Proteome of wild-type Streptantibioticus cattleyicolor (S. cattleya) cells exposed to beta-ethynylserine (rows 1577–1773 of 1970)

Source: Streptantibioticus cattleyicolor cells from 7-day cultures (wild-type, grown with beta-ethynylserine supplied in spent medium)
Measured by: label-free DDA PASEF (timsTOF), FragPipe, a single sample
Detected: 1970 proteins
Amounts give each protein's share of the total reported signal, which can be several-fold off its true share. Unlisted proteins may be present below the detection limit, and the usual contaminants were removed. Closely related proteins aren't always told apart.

SCATT_57390 (SWIM-type domain-containing protein): 59 ppm; SCATT_p03240 (TetR family transcriptional regulator): 59 ppm; SCATT_p10380 (Cytochrome P450): 59 ppm; era (GTPase Era): 58 ppm; glnD (Bifunctional uridylyltransferase/uridylyl-removing enzyme): 58 ppm; SCATT_49960 (Uncharacterized protein): 58 ppm; hemE (Uroporphyrinogen decarboxylase): 58 ppm; purQ (Phosphoribosylformylglycinamidine synthase subunit PurQ): 58 ppm; SCATT_04810 (Hydrolase): 58 ppm; SCATT_48490 (Phosphatidylserine decarboxylase related protein): 58 ppm; SCATT_29520 (Transcription regulator of the Arc/MetJ class): 58 ppm; SCATT_50590 (Integral membrane protein): 57 ppm.
SCATT_03850 (N-acetyltransferase domain-containing protein): 57 ppm; araA (L-arabinose isomerase): 57 ppm; SCATT_p05860 (Transcriptional regulator): 57 ppm; SCATT_p15520 (Protein-L-isoaspartate O-methyltransferase): 57 ppm; SCATT_36320 (Gcp-like domain-containing protein): 57 ppm; SCATT_p07980 (Cobyrinic acid a,c-diamide synthase): 57 ppm; SCATT_11260 (SAM-dependent methyltransferase): 57 ppm; SCATT_49290 (Putative glycerol 1-phosphate dehydrogenase): 57 ppm; SCATT_41590 (Putative DNA binding regulatory protein): 57 ppm; SCATT_20420 (Putative DNA-binding protein): 57 ppm; SCATT_55230 (L,D-transpeptidase catalytic domain-containing protein): 56 ppm; SCATT_52560 (Putative acetyltransferase): 56 ppm.
SCATT_11040 (Nucleotide-binding protein): 56 ppm; SCATT_47980 (GntR family transcriptional regulator): 56 ppm; rbpA (RNA polymerase-binding protein RbpA): 56 ppm; SCATT_16180 (DegV family protein): 56 ppm; SCATT_p05250 (Carboxylic ester hydrolase): 56 ppm; SCATT_35730 (Indoleacetamide hydrolase): 56 ppm; SCATT_p00230 (D-isomer specific 2-hydroxyacid dehydrogenase NAD-binding protein): 55 ppm; SCATT_25360 (Alpha-amylase): 55 ppm; SCATT_24340 (Threonine synthase): 55 ppm; SCATT_43740 (AreB protein): 55 ppm; SCATT_30840 (Para-aminobenzoate synthase component II): 55 ppm; SCATT_21050 (Lipoprotein): 55 ppm.
SCATT_45000 (Secreted serine protease): 55 ppm; SCATT_51730 (Proteasome accessory factor C): 54 ppm; pyrE (Orotate phosphoribosyltransferase): 54 ppm; SCATT_51520 (Binding-protein-dependent transport systems inner membrane component): 54 ppm; SCATT_34410 (Sodium:dicarboxylate symporter): 54 ppm; SCATT_09620 (Prephenate dehydrogenase): 54 ppm; SCATT_14210 (Putative metal dependent hydrolase): 54 ppm; SCATT_45380 (Monooxygenase FAD-binding protein): 54 ppm; SCATT_42230 (Putative glycosyltransferase): 54 ppm; SCATT_p08270 (HTH cro/C1-type domain-containing protein): 54 ppm; SCATT_29140 (ATPase): 53 ppm; SCATT_44120 (NsdA): 53 ppm.
orn (Oligoribonuclease): 53 ppm; SCATT_p10540 (Short chain dehydrogenase): 53 ppm; SCATT_26090 (nicotinate-nucleotide diphosphorylase (carboxylating)): 52 ppm; SCATT_51250 (Repeat protein (TIGR03847 family)): 52 ppm; SCATT_08730 (Uncharacterized protein): 52 ppm; SCATT_34540 (Acyl-CoA synthetase): 52 ppm; SCATT_14220 (Secreted protein): 52 ppm; SCATT_38560 (IclR family transcriptional regulator): 52 ppm; pyrC (Dihydroorotase): 52 ppm; SCATT_02220 (DUF979 domain-containing protein): 52 ppm; SCATT_38610 (Uncharacterized protein): 52 ppm; SCATT_57700 (Ferredoxin reductase): 51 ppm.
SCATT_37180 (ABC transporter related protein): 51 ppm; SCATT_p15330 (Acetyltransferase-like protein): 51 ppm; SCATT_p08980 (Nudix hydrolase domain-containing protein): 51 ppm; SCATT_36290 (tRNA threonylcarbamoyladenosine biosynthesis protein TsaE): 51 ppm; SCATT_56930 (Carboxypeptidase): 51 ppm; SCATT_55030 (Transcriptional regulator, TetR family): 51 ppm; SCATT_47930 (Sugar ABC transporter substrate-binding protein): 51 ppm; iolG (Inositol 2-dehydrogenase): 51 ppm; SCATT_05130 (Flavin reductase like domain-containing protein): 50 ppm; SCATT_07700 (Penicillin-binding protein (Secreted protein)): 50 ppm; SCATT_49430 (Putative aminotransferase): 50 ppm; SCATT_34930 (Ferrodoxin oxidoreductase beta subunit): 50 ppm.
SCATT_p00540 (Transcriptional regulator, TetR family): 50 ppm; SCATT_p14590 (Transcriptional regulator, TetR family): 50 ppm; SCATT_06890 (Short-chain dehydrogenase/reductase SDR): 50 ppm; SCATT_48400 (Putative dehydrogenase): 50 ppm; SCATT_21040 (Nucleoside triphosphate pyrophosphohydrolase): 50 ppm; SCATT_46640 (Binding-protein-dependent transport systems inner membrane component): 50 ppm; SCATT_p11750 (EamA domain-containing protein): 50 ppm; SCATT_40530 (endopeptidase La): 49 ppm; purE (N5-carboxyaminoimidazole ribonucleotide mutase): 49 ppm; SCATT_p06990 (HI0933 family protein): 49 ppm; SCATT_08020 (Putative ATP/GTP-binding protein): 49 ppm; SCATT_36620 (Pyridine nucleotide-disulfide oxidoreductase dimerization region): 49 ppm.
SCATT_19880 (non-specific serine/threonine protein kinase): 48 ppm; SCATT_22980 (ATP/GTP binding protein membrane protein): 48 ppm; SCATT_51770 (DSH domain protein): 48 ppm; SCATT_34510 (MaoC domain protein dehydratase): 48 ppm; SCATT_48820 ([ribosomal protein S5]-alanine N-acetyltransferase): 48 ppm; mtnC (Enolase-phosphatase E1): 48 ppm; uppP (Undecaprenyl-diphosphatase): 47 ppm; ispD (2-C-methyl-D-erythritol 4-phosphate cytidylyltransferase): 47 ppm; SCATT_44470 (Phosphatidate cytidylyltransferase): 47 ppm; SCATT_p01140 (Histidine kinase): 47 ppm; SCATT_09080 (Penicillin acylase): 47 ppm; SCATT_17640 (Putative extracellular sugar-binding protein (Transport associated)): 47 ppm.
SCATT_13540 (SPOR domain-containing protein): 47 ppm; SCATT_46000 (Binding-protein-dependent transport systems inner membrane component): 46 ppm; SCATT_46160 (DUF3071 domain-containing protein): 46 ppm; SCATT_19060 (Oxidoreductase): 46 ppm; SCATT_p07140 (Alpha-glucosidase): 46 ppm; dxr (1-deoxy-D-xylulose 5-phosphate reductoisomerase): 46 ppm; SCATT_49500 (S-adenosyl methyltransferase): 46 ppm; greA (Transcription elongation factor GreA): 46 ppm; SCATT_45730 (Glyoxalase/bleomycin resistance protein/dioxygenase): 46 ppm; SCATT_33510 (Putative ATP-dependent helicase): 46 ppm; hemL (Glutamate-1-semialdehyde 2,1-aminomutase): 46 ppm; SCATT_p05680 (Uncharacterized protein): 46 ppm.
SCATT_14230 (Secreted protein): 46 ppm; SCATT_06410 (Putative glutamate--cysteine ligase 2): 46 ppm; SCATT_34490 (TetR family transcriptional regulator): 46 ppm; ung (Uracil-DNA glycosylase): 46 ppm; SCATT_p05000 (Siderophore biosynthetic enzyme): 46 ppm; SCATT_45980 (ABC transporter ATP-binding protein): 46 ppm; argR (Arginine repressor): 46 ppm; SCATT_14570 (Alpha/beta hydrolase fold protein): 45 ppm; SCATT_20650 (Anti-sigma factor antagonist): 45 ppm; SCATT_24690 (tRNA/rRNA methyltransferase): 45 ppm; SCATT_04010 (MarR family transcriptional regulator): 45 ppm; tilS (tRNA(Ile)-lysidine synthase): 45 ppm.
SCATT_20810 (Putative secreted protein): 45 ppm; SCATT_19810 (Cell division protein FtsX): 45 ppm; SCATT_p08190 (Aminoglycoside phosphotransferase domain-containing protein): 45 ppm; rlmN (Probable dual-specificity RNA methyltransferase RlmN): 45 ppm; SCATT_26110 (Uncharacterized protein): 45 ppm; SCATT_p17180 (D-ribose ABC transporter permease protein): 45 ppm; SCATT_48530 (Crotonyl CoA reductase): 45 ppm; SCATT_08540 (Transcription regulator AsnC): 45 ppm; SCATT_27350 (Methylase involved in ubiquinone/menaquinone biosynthesis): 44 ppm; SCATT_53150 (YCII-related domain-containing protein): 44 ppm; truB (tRNA pseudouridine synthase B): 44 ppm; trpC (Indole-3-glycerol phosphate synthase): 44 ppm.
SCATT_30410 (non-specific serine/threonine protein kinase): 44 ppm; SCATT_33090 (YbjN domain-containing protein): 44 ppm; SCATT_55410 (Cation/H+ exchanger domain-containing protein): 44 ppm; SCATT_13690 (Dehydrogenase): 44 ppm; dnaX (DNA polymerase III subunit gamma/tau): 44 ppm; SCATT_22840 (HTH cro/C1-type domain-containing protein): 44 ppm; hisE (Phosphoribosyl-ATP pyrophosphatase): 43 ppm; SCATT_p07500 (SMODS and SLOG-associating 2TM effector domain-containing protein): 43 ppm; SCATT_p10660 (WD repeat-containing protein): 43 ppm; SCATT_43490 ((R)-citramalate synthase): 43 ppm; SCATT_p04200 (Alpha/beta hydrolase): 43 ppm; SCATT_25860 (EamA/RhaT family transporter): 43 ppm.
SCATT_33590 (Amino acid/metabolite permease): 43 ppm; SCATT_16350 (Uncharacterized protein): 43 ppm; SCATT_36610 (Serine/threonine protein kinase): 43 ppm; SCATT_p10310 (Peptidase M15C domain-containing protein): 42 ppm; rimP (Ribosome maturation factor RimP): 42 ppm; SCATT_34650 (Putative secreted protein): 42 ppm; SCATT_p03380 (NAD-dependent epimerase/dehydratase domain-containing protein): 42 ppm; SCATT_p15020 (Ricin B lectin): 42 ppm; SCATT_07530 (Acetyl-CoA acetyltransferase): 42 ppm; SCATT_54490 (Enoyl-CoA hydratase): 42 ppm; SCATT_28720 (Hydrolase): 42 ppm; SCATT_43240 (Acetolactate synthase small subunit): 42 ppm.
SCATT_p03360 (Putative TetR-family transcriptional regulator): 41 ppm; SCATT_42070 (MarR family transcriptional regulator): 41 ppm; glmU (Bifunctional protein GlmU): 41 ppm; SCATT_47910 (Sugar ABC transporter ATP-binding protein): 41 ppm; SCATT_43660 (2-keto-4-pentenoate hydratase/2-oxohepta-3-ene-1,7-dioic acid hydratase): 41 ppm; SCATT_28420 (TAP domain protein): 41 ppm; arcA (Arginine deiminase): 41 ppm; SCATT_37850 (Lipoprotein): 41 ppm; SCATT_17220 (Putative radical SAM protein): 41 ppm; SCATT_08610 (Citrate synthase): 41 ppm; SCATT_37490 (Putative succinate dehydrogenase membrane subunit): 41 ppm; SCATT_41160 (histidine kinase): 40 ppm.
SCATT_08290 (VOC domain-containing protein): 40 ppm; SCATT_52500 (DUF488 family protein): 40 ppm; SCATT_24940 (DNA-binding protein): 40 ppm; SCATT_55530 (PhzF family phenazine biosynthesis protein): 39 ppm; recF (DNA replication and repair protein RecF): 39 ppm; SCATT_p06710 (ChcR): 39 ppm; SCATT_11740 (Oxidoreductase): 39 ppm; SCATT_57900 (HTH marR-type domain-containing protein): 39 ppm; SCATT_31980 (Integral membrane protein): 39 ppm; SCATT_21920 (Exopolyphosphatase): 39 ppm; SCATT_23820 (Putative PAS/PAC sensor protein): 39 ppm; SCATT_28770 (Ion-transporting ATPase): 39 ppm.
SCATT_57660 (Putative transcriptional regulator, PucR family): 38 ppm; SCATT_41050 (Putative adhesin domain-containing protein): 38 ppm; SCATT_34220 (DUF3558 domain-containing protein): 38 ppm; SCATT_p09100 (Putative N-acetyltransferase): 38 ppm; SCATT_03790 (Transcriptional regulator): 38 ppm; SCATT_31290 (RNA nucleotidyltransferase): 38 ppm; pyrD (Dihydroorotate dehydrogenase (quinone)): 38 ppm; SCATT_23180 (Peptidase S11 D-alanyl-D-alanine carboxypeptidase 1): 38 ppm; SCATT_49720 (Oxidoreductase): 38 ppm; SCATT_p11190 (TauD/TfdA-like domain-containing protein): 38 ppm; SCATT_08840 (Uncharacterized protein): 38 ppm; SCATT_p07350 (Glyoxalase/bleomycin resistance protein/dioxygenase): 38 ppm.
SCATT_p03440 (HTH cro/C1-type domain-containing protein): 38 ppm; SCATT_32760 (SRPBCC family protein): 38 ppm; murC (UDP-N-acetylmuramate--L-alanine ligase): 37 ppm; SCATT_47860 (Putative cytochrome P450): 37 ppm; SCATT_24400 (ROK family protein): 37 ppm.